Title: Schizosaccharomyces pombe Uncharacterized protein C21C3.14c (SPBC21C3.14c)

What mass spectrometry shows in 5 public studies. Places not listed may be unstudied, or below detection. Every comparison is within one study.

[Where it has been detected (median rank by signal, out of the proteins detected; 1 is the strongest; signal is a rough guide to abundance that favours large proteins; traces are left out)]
  cultured cells  rank 760 of 1800 (4 studies, 640 to 960)

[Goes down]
  Schizosaccharomyces pombe whole-cell lysates | phosphate-free medium for 12 h vs before starvation | 1.3-fold
  Schizosaccharomyces pombe whole-cell lysates | phosphate-free medium for 24 h vs before starvation | 1.5-fold